Drosophila melanogaster Dmel\CG9257 – Malectin domain-containing protein

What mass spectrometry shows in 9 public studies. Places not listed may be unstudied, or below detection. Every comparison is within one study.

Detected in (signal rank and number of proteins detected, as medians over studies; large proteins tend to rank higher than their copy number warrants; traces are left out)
prepupa | no. 2000 of 6900 (1 study)
head | no. 2200 of 5300 (3 studies, 1900 to 2500)
larva | no. 2400 of 5100 (2 studies, 2200 to 2700)
testis | no. 2600 of 5700 (1 study)
S2R+ cells | no. 2900 of 4200 (1 study)

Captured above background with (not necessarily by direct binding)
Golgi Mgat2-TurboID vs cytosolic V5-TurboID labeling — NeutrAvidin pull-downs of biotinylated proteins from fat body of Drosophila melanogaster larvae 6 h after wing imaginal disc ablation — 180-fold (n=3)
ER BirA*G3-ER vs cytosolic V5-TurboID labeling — NeutrAvidin pull-downs of biotinylated proteins from fat body of Drosophila melanogaster larvae 6 h after wing imaginal disc ablation — 170-fold (n=3)
Golgi Mgat2-TurboID vs cytosolic V5-TurboID labeling — NeutrAvidin pull-downs of biotinylated proteins from fat body of Drosophila melanogaster larvae 0 h after wing imaginal disc ablation — 420-fold (n=3)
ER BirA*G3-ER vs cytosolic V5-TurboID labeling — NeutrAvidin pull-downs of biotinylated proteins from fat body of Drosophila melanogaster larvae 0 h after wing imaginal disc ablation — 300-fold (n=3); this study has 2 more such comparisons
detour:GFP pull-down vs GFP alone — anti-GFP pull-downs from Drosophila S2 cells vs anti-GFP pull-downs from Drosophila S2 cells expressing GFP — quantified only in detour:GFP (n=3)